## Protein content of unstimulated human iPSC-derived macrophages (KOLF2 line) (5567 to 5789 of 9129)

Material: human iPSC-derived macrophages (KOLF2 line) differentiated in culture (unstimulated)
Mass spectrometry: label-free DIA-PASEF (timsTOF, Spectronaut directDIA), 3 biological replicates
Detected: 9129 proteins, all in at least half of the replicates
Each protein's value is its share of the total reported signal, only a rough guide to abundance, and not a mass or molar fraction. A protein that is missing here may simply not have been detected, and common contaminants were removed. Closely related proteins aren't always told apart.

gene_name	accession	protein	share (ppm)
PCF11	O94913	Pre-mRNA cleavage complex 2 protein Pcf11	13
ASXL2	Q76L83	Putative Polycomb group protein ASXL2	13
MPV17L2	Q567V2	Mpv17-like protein 2	13
GAN	Q9H2C0	Gigaxonin	13
ZC3H12C	Q9C0D7	Probable ribonuclease ZC3H12C	13
DUSP11	O75319	RNA/RNP complex-1-interacting phosphatase	13
PPP2R5A	Q15172	Serine/threonine-protein phosphatase 2A 56 kDa regulatory subunit alpha isoform	13
OPTN	Q96CV9	Optineurin	13
KIDINS220	Q9ULH0	Kinase D-interacting substrate of 220 kDa	13
CYTH3	O43739	Cytohesin-3	13
NDOR1	Q9UHB4	NADPH-dependent diflavin oxidoreductase 1	13
P3H2	Q8IVL5	Prolyl 3-hydroxylase 2	13
RAPH1	Q70E73	Ras-associated and pleckstrin homology domains-containing protein 1	13
POLR2L	P62875	DNA-directed RNA polymerases I, II, and III subunit RPABC5	13
TRAF3IP3	Q9Y228	TRAF3-interacting JNK-activating modulator	13
CLIC6	Q96NY7	Chloride intracellular channel protein 6	13
TRUB1	Q8WWH5	Pseudouridylate synthase TRUB1	13
RRM2	P31350	Ribonucleoside-diphosphate reductase subunit M2	13
RSL24D1	Q9UHA3	Probable ribosome biogenesis protein RLP24	13
ARHGAP35	Q9NRY4	Rho GTPase-activating protein 35	13
SENP1	Q9P0U3	Sentrin-specific protease 1	13
SMAP	O00193	Small acidic protein	13
RARS2	Q5T160	Probable arginine--tRNA ligase, mitochondrial	13
PSMB9	P28065	Proteasome subunit beta type-9	13
ARRDC1	Q8N5I2	Arrestin domain-containing protein 1	13
UCK2	Q9BZX2	Uridine-cytidine kinase 2	13
TMEM70	Q9BUB7	Transmembrane protein 70, mitochondrial	13
COG7	P83436	Conserved oligomeric Golgi complex subunit 7	13
CTIF	O43310	CBP80/20-dependent translation initiation factor	13
MTFR1L	Q9H019	Mitochondrial fission regulator 1-like	13
AGFG2	O95081	Arf-GAP domain and FG repeat-containing protein 2	13
KDM5A	P29375	Lysine-specific demethylase 5A	13
SYF2	O95926	Pre-mRNA-splicing factor SYF2	13
SPI1	P17947	Transcription factor PU.1	13
CIC	Q96RK0	Protein capicua homolog	13
SLAIN2	Q9P270	SLAIN motif-containing protein 2	13
RBMS2	Q15434	RNA-binding motif, single-stranded-interacting protein 2	13
SPRYD3	Q8NCJ5	SPRY domain-containing protein 3	13
BNIP3L	O60238	BCL2/adenovirus E1B 19 kDa protein-interacting protein 3-like	13
OGFOD1	Q8N543	Prolyl 3-hydroxylase OGFOD1	13
PEAK3	Q6ZS72	Protein PEAK3	13
RB1CC1	Q8TDY2	RB1-inducible coiled-coil protein 1	13
ELP6	Q0PNE2	Elongator complex protein 6	13
CELSR1	Q9NYQ6	Cadherin EGF LAG seven-pass G-type receptor 1	13
NSL1	Q96IY1	Kinetochore-associated protein NSL1 homolog	13
COX18	Q8N8Q8	Cytochrome c oxidase assembly protein COX18, mitochondrial	13
PPM1L	Q5SGD2	Protein phosphatase 1L	13
GOLPH3L	Q9H4A5	Golgi phosphoprotein 3-like	13
ZMIZ1	Q9ULJ6	Zinc finger MIZ domain-containing protein 1	13
STAT5B	P51692	Signal transducer and activator of transcription 5B	13
KATNA1	O75449	Katanin p60 ATPase-containing subunit A1	13
FMNL3	Q8IVF7	Formin-like protein 3	13
ZFHX3	Q15911	Zinc finger homeobox protein 3	13
RBM15B	Q8NDT2	Putative RNA-binding protein 15B	13
THTPA	Q9BU02	Thiamine-triphosphatase	13
TRIM26	Q12899	Tripartite motif-containing protein 26	13
BMI1	P35226	Polycomb complex protein BMI-1	13
SCRN3	Q0VDG4	Secernin-3	13
ATRX	P46100	Transcriptional regulator ATRX	13
MED20	Q9H944	Mediator of RNA polymerase II transcription subunit 20	13
QNG1	Q5T6V5	Queuosine 5'-phosphate N-glycosylase/hydrolase	13
DCAKD	Q8WVC6	Dephospho-CoA kinase domain-containing protein	13
MED16	Q9Y2X0	Mediator of RNA polymerase II transcription subunit 16	13
IFIT5	Q13325	Interferon-induced protein with tetratricopeptide repeats 5	13
EGFR	P00533	Epidermal growth factor receptor	13
POLR1D	P0DPB6	DNA-directed RNA polymerases I and III subunit RPAC2	13
ZFP36L1	Q07352	mRNA decay activator protein ZFP36L1	13
PLCH1	Q4KWH8	1-phosphatidylinositol 4,5-bisphosphate phosphodiesterase eta-1	13
ARID3A	Q99856	AT-rich interactive domain-containing protein 3A	13
WDR89	Q96FK6	WD repeat-containing protein 89	13
ZMYM4	Q5VZL5	Zinc finger MYM-type protein 4	13
PLEKHO1	Q53GL0	Pleckstrin homology domain-containing family O member 1	13
KCNAB1	Q14722	Voltage-gated potassium channel subunit beta-1	13
RALGAPA2	Q2PPJ7	Ral GTPase-activating protein subunit alpha-2	13
AVEN	Q9NQS1	Cell death regulator Aven	13
DNAH2	Q9P225	Dynein axonemal heavy chain 2	13
ZNF148	Q9UQR1	Zinc finger protein 148	13
SENP7	Q9BQF6	Sentrin-specific protease 7	13
STK26	Q9P289	Serine/threonine-protein kinase 26	13
LIMCH1	Q9UPQ0	LIM and calponin homology domains-containing protein 1	13
PBRM1	Q86U86	Protein polybromo-1	13
CHD1L	Q86WJ1	Chromodomain-helicase-DNA-binding protein 1-like	13
CLDND1	Q9NY35	Claudin domain-containing protein 1	13
CHSY1	Q86X52	Chondroitin sulfate synthase 1	13
HPS4	Q9NQG7	BLOC-3 complex member HPS4	13
CHD9	Q3L8U1	Chromodomain-helicase-DNA-binding protein 9	13
PIGR	P01833	Polymeric immunoglobulin receptor	13
HVCN1	Q96D96	Voltage-gated hydrogen channel 1	13
DISC1	Q9NRI5	Disrupted in schizophrenia 1 protein	13
HPS1	Q92902	BLOC-3 complex member HPS1	13
PCYOX1L	Q8NBM8	Prenylcysteine oxidase 1-like	13
INTS8	Q75QN2	Integrator complex subunit 8	13
DCAF7	P61962	DDB1- and CUL4-associated factor 7	13
RAB3B	P20337	Ras-related protein Rab-3B	13
RPS6KB1	P23443	Ribosomal protein S6 kinase beta-1	13
KDELR3	O43731	ER lumen protein-retaining receptor 3	13
SMAD4	Q13485	Mothers against decapentaplegic homolog 4	13
PALM2AKAP2	Q9Y2D5	PALM2-AKAP2 fusion protein	13
FOXRED2	Q8IWF2	FAD-dependent oxidoreductase domain-containing protein 2	13
TRAFD1	O14545	TRAF-type zinc finger domain-containing protein 1	13
IL1B	P01584	Interleukin-1 beta	13
SLC25A51	Q9H1U9	Mitochondrial nicotinamide adenine dinucleotide transporter SLC25A51	13
PBX2	P40425	Pre-B-cell leukemia transcription factor 2	13
MOB2	Q70IA6	MOB kinase activator 2	12
MGAT5	Q09328	Alpha-1,6-mannosylglycoprotein 6-beta-N-acetylglucosaminyltransferase A	12
SPRED1	Q7Z699	Sprouty-related, EVH1 domain-containing protein 1	12
CLN6	Q9NWW5	Ceroid-lipofuscinosis neuronal protein 6	12
CEP290	O15078	Centrosomal protein of 290 kDa	12
TMEM167B	Q9NRX6	Protein kish-B	12
PSENEN	Q9NZ42	Gamma-secretase subunit PEN-2	12
ZNF330	Q9Y3S2	Zinc finger protein 330	12
CMTR1	Q8N1G2	Cap-specific mRNA (nucleoside-2'-O-)-methyltransferase 1	12
MED8	Q96G25	Mediator of RNA polymerase II transcription subunit 8	12
MED21	Q13503	Mediator of RNA polymerase II transcription subunit 21	12
PLEKHA1	Q9HB21	Pleckstrin homology domain-containing family A member 1	12
GNPAT	O15228	Dihydroxyacetone phosphate acyltransferase	12
ARSD	P51689	Arylsulfatase D	12
PPP1R16A	Q96I34	Protein phosphatase 1 regulatory subunit 16A	12
ANKRD52	Q8NB46	Serine/threonine-protein phosphatase 6 regulatory ankyrin repeat subunit C	12
ATXN1L	P0C7T5	Ataxin-1-like	12
C3	P01024	Complement C3	12
INTS12	Q96CB8	Integrator complex subunit 12	12
BICD1	Q96G01	Protein bicaudal D homolog 1	12
PSMG4	Q5JS54	Proteasome assembly chaperone 4	12
COL4A3	Q01955	Collagen alpha-3(IV) chain	12
VPS13D	Q5THJ4	Intermembrane lipid transfer protein VPS13D	12
TOR4A	Q9NXH8	Torsin-4A	12
CTDNEP1	O95476	CTD nuclear envelope phosphatase 1	12
PTPN9	P43378	Tyrosine-protein phosphatase non-receptor type 9	12
GMPR	P36959	GMP reductase 1	12
SEPSECS	Q9HD40	O-phosphoseryl-tRNA(Sec) selenium transferase	12
SLU7	O95391	Pre-mRNA-splicing factor SLU7	12
MED27	Q6P2C8	Mediator of RNA polymerase II transcription subunit 27	12
HAUS6	Q7Z4H7	HAUS augmin-like complex subunit 6	12
SETX	Q7Z333	Probable helicase senataxin	12
MZT2B	Q6NZ67	Mitotic-spindle organizing protein 2B	12
MPRIP	Q6WCQ1	Myosin phosphatase Rho-interacting protein	12
PCGF5	Q86SE9	Polycomb group RING finger protein 5	12
GNA11	P29992	Guanine nucleotide-binding protein subunit alpha-11	12
EPN2	O95208	Epsin-2	12
DHX29	Q7Z478	ATP-dependent RNA helicase DHX29	12
HAUS2	Q9NVX0	HAUS augmin-like complex subunit 2	12
RABEP2	Q9H5N1	Rab GTPase-binding effector protein 2	12
TNFRSF1B	P20333	Tumor necrosis factor receptor superfamily member 1B	12
DNAJB12	Q9NXW2	DnaJ homolog subfamily B member 12	12
RIN2	Q8WYP3	Ras and Rab interactor 2	12
SENP3	Q9H4L4	Sentrin-specific protease 3	12
SRCAP	Q6ZRS2	Helicase SRCAP	12
EEF1AKMT2	Q5JPI9	EEF1A lysine methyltransferase 2	12
SDAD1	Q9NVU7	Protein SDA1 homolog	12
PQBP1	O60828	Polyglutamine-binding protein 1	12
POMGNT1	Q8WZA1	Protein O-linked-mannose beta-1,2-N-acetylglucosaminyltransferase 1	12
FIBP	O43427	Acidic fibroblast growth factor intracellular-binding protein	12
PDE4DIP	Q5VU43	Myomegalin	12
MCRIP1	C9JLW8	Mapk-regulated corepressor-interacting protein 1	12
TPST1	O60507	Protein-tyrosine sulfotransferase 1	12
N4BP1	O75113	NEDD4-binding protein 1	12
PDE3B	Q13370	cGMP-inhibited 3',5'-cyclic phosphodiesterase 3B	12
NVL	O15381	Nuclear valosin-containing protein-like	12
PRADC1	Q9BSG0	Protease-associated domain-containing protein 1	12
RNLS	Q5VYX0	Renalase	12
FYTTD1	Q96QD9	UAP56-interacting factor	12
RNF14	Q9UBS8	E3 ubiquitin-protein ligase RNF14	12
NDUFB8	O95169	NADH dehydrogenase [ubiquinone] 1 beta subcomplex subunit 8, mitochondrial	12
KMT2C	Q8NEZ4	Histone-lysine N-methyltransferase 2C	12
EIF2B5	Q13144	Translation initiation factor eIF2B subunit epsilon	12
BAD	Q92934	Bcl2-associated agonist of cell death	12
MAP7D2	Q96T17	MAP7 domain-containing protein 2	12
PFN2	P35080	Profilin-2	12
SERINC3	Q13530	Serine incorporator 3	12
CARHSP1	Q9Y2V2	Calcium-regulated heat-stable protein 1	12
CUL7	Q14999	Cullin-7	12
RGS12	O14924	Regulator of G-protein signaling 12	12
NSMCE4A	Q9NXX6	Non-structural maintenance of chromosomes element 4 homolog A	12
SLC23A2	Q9UGH3	Solute carrier family 23 member 2	12
FBP2	O00757	Fructose-1,6-bisphosphatase isozyme 2	12
ADCY5	O95622	Adenylate cyclase type 5	12
KIF1C	O43896	Kinesin-like protein KIF1C	12
ANKH	Q9HCJ1	Mineralization regulator ANKH	12
EPHA2	P29317	Ephrin type-A receptor 2	12
MON1A	Q86VX9	Vacuolar fusion protein MON1 homolog A	12
HIKESHI	Q53FT3	Protein Hikeshi	12
IFITM2	Q01629	Interferon-induced transmembrane protein 2	12
POLR1G	O15446	DNA-directed RNA polymerase I subunit RPA34	12
ASRGL1	Q7L266	Isoaspartyl peptidase/L-asparaginase	12
TAF5	Q15542	Transcription initiation factor TFIID subunit 5	12
UBFD1	O14562	Ubiquitin domain-containing protein UBFD1	12
GPR108	Q9NPR9	Protein GPR108	12
NFRKB	Q6P4R8	Nuclear factor related to kappa-B-binding protein	12
SMYD5	Q6GMV2	Protein-lysine N-trimethyltransferase SMYD5	12
BRMS1	Q9HCU9	Breast cancer metastasis-suppressor 1	12
UTP6	Q9NYH9	U3 small nucleolar RNA-associated protein 6 homolog	12
NOL8	Q76FK4	Nucleolar protein 8	12
ATF6B	Q99941	Cyclic AMP-dependent transcription factor ATF-6 beta	12
TRAPPC1	Q9Y5R8	Trafficking protein particle complex subunit 1	12
SSNA1	O43805	Microtubule nucleation factor SSNA1	12
MAP3K6	O95382	Mitogen-activated protein kinase kinase kinase 6	12
INTS11	Q5TA45	Integrator complex subunit 11	12
ELAVL4	P26378	ELAV-like protein 4	12
GNE	Q9Y223	Bifunctional UDP-N-acetylglucosamine 2-epimerase/N-acetylmannosamine kinase	12
MT-ND5	P03915	NADH-ubiquinone oxidoreductase chain 5	12
MFSD8	Q8NHS3	Major facilitator superfamily domain-containing protein 8	12
IFT25	Q9Y547	Intraflagellar transport protein 25 homolog	12
ALKBH5	Q6P6C2	RNA demethylase ALKBH5	12
SENP8	Q96LD8	Sentrin-specific protease 8	12
VEZF1	Q14119	Vascular endothelial zinc finger 1	12
PVALB	P20472	Parvalbumin alpha	12
ANKLE2	Q86XL3	Ankyrin repeat and LEM domain-containing protein 2	12
RAB24	Q969Q5	Ras-related protein Rab-24	12
DHX38	Q92620	Pre-mRNA-splicing factor ATP-dependent RNA helicase PRP16	12
ASDURF	L0R819	ASNSD1 upstream open reading frame protein	12
SRGAP1	Q7Z6B7	SLIT-ROBO Rho GTPase-activating protein 1	12
IL13RA1	P78552	Interleukin-13 receptor subunit alpha-1	12
ATP13A3	Q9H7F0	Polyamine-transporting ATPase 13A3	12
SCOC	Q9UIL1	Short coiled-coil protein	12
ATAD2B	Q9ULI0	ATPase family AAA domain-containing protein 2B	12
EZH2	Q15910	Histone-lysine N-methyltransferase EZH2	12
MRM2	Q9UI43	rRNA methyltransferase 2, mitochondrial	12
TOP3B	O95985	DNA topoisomerase 3-beta-1	12
NOC2L	Q9Y3T9	Nucleolar complex protein 2 homolog	12
DDIT4	Q9NX09	DNA damage-inducible transcript 4 protein	12
SORT1	Q99523	Sortilin	12
ABI2	Q9NYB9	Abl interactor 2	12